# A0A0K8R390, Putative amino acid transporter, Ixodes ricinus

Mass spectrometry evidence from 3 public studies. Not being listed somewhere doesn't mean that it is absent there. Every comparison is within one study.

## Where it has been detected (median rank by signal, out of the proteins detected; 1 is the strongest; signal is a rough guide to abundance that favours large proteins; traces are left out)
midgut [#200 of 820 (3 studies, 190 to 380)]

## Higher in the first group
midgut of Ixodes ricinus nymphs; two days of feeding vs unfed: 1.7-fold (n=3)
midgut of Ixodes ricinus nymphs; fully fed vs unfed: 3.8-fold (n=3)
midgut of adult female Ixodes ricinus ticks; 4 days after detachment vs unfed: 2.9-fold (n=3)
midgut of adult female Ixodes ricinus ticks; 6 days after detachment vs unfed: 2.1-fold (n=3)
midgut of adult female Ixodes ricinus ticks; 11 days after detachment vs unfed: 2.3-fold (n=3)